Rattus norvegicus Efr3a EFR3 homolog A

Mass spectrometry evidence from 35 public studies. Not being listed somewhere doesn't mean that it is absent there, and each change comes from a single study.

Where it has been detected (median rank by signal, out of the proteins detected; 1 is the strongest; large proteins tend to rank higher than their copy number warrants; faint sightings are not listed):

biotube graft [rank 640 of 1600 (1 study)]
prostate [rank 1400 of 3900 (1 study)]
Sertoli cells [rank 1500 of 4400 (1 study)]
neurointermediate lobe of pituitary [rank 2100 of 7400 (2 studies, 2000 to 2200)]
spinal cord [rank 2000 of 6700 (2 studies, 1900 to 2100)]
glomerulus [rank 2000 of 6200 (1 study)]
spermatids [rank 1700 of 4200 (1 study)]
spermatocytes [rank 1800 of 4300 (1 study)]
frontal cortex [rank 2300 of 6700 (1 study)]
hippocampus [rank 2300 of 6800 (4 studies, 2100 to 4100)]
heart left ventricle [rank 1800 of 3400 (3 studies, 1700 to 2300)]
bone marrow mesenchymal stromal cells [rank 2700 of 7300 (1 study)]
atrial cardiomyocytes [rank 2200 of 4400 (1 study)]
heart [rank 2700 of 6400 (3 studies, 1400 to 2700)]
cardiomyocyte-neuron co-culture [rank 1700 of 2500 (1 study)]
kidney [rank 3100 of 7300 (3 studies, 2600 to 3200)]
lung [rank 3200 of 7600 (2 studies, 3100 to 3200)]
kidney tubules [rank 2800 of 5900 (1 study)]
cardiomyocytes [rank 2900 of 5500 (1 study)]
right atrium [rank 3000 of 5700 (1 study)]
submandibular gland [rank 2700 of 4700 (1 study)]
left atrium [rank 3000 of 5600 (1 study)]
cerebellum molecular layer [rank 3000 of 5100 (1 study)]
left ventricle [rank 3100 of 5400 (1 study)]
NR8383 cells [rank 3400 of 6000 (1 study)]
right ventricle [rank 3200 of 5300 (1 study)]
testis [rank 3400 of 5600 (1 study)]
primitive heart tube [rank 4400 of 7100 (1 study)]
INS-1E cells [rank 6400 of 10000 (1 study)]

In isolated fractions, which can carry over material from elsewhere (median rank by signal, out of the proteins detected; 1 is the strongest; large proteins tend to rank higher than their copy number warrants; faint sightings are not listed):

L6 myoblasts, membranes [rank 680 of 6200 (1 study)]
frontal cortex, synaptosomes [rank 1500 of 6700 (1 study)]
INS-1E cells, nucleus [rank 2000 of 9300 (1 study)]

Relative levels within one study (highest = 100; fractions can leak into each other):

fractions of INS-1E cells: nucleus 100, membranes 12, whole 9, cytoplasm 4

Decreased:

rat INS-1E insulinoma cells | thapsigargin 200 nM (24 h) vs untreated | 1.3-fold (n=2)

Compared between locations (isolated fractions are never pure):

Rattus norvegicus INS-1E cells | nucleus vs total lysate | 11-fold higher (n=3)
Rattus norvegicus | tubules vs glomeruli, after ex vivo perifusion | 2.2-fold lower (n=3)

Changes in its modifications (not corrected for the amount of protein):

S360 phosphorylation (D4ADS9): differentiated rat L6 myotubes | hyperosmotic stress vs untreated | 2.5-fold higher (n=3)
S363 phosphorylation (D4ADS9): differentiated rat L6 myotubes | hyperosmotic stress vs untreated | 1.8-fold higher (n=3)